Arabidopsis thaliana Peroxidase 43 (PER43)

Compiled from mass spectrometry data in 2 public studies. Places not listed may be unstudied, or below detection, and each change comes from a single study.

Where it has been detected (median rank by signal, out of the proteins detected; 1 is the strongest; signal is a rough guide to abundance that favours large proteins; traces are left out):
seed  rank 3700 of 7800 (1 study)

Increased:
Cvi-0 vs Col-0, imbibed seeds, polysomal fraction — seeds of Arabidopsis thaliana accession Cvi-0 vs seeds of Arabidopsis thaliana accession Col-0 — 10-fold (n=3)

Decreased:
imbibed (48 h) vs freshly harvested seeds, polysomal fraction — seeds of Arabidopsis thaliana accession Col-0 — 9.5-fold (n=3)
imbibed (48 h) vs after-ripened seeds, monosomal fraction — seeds of Arabidopsis thaliana accession Cvi-0 — 2.5-fold (n=3)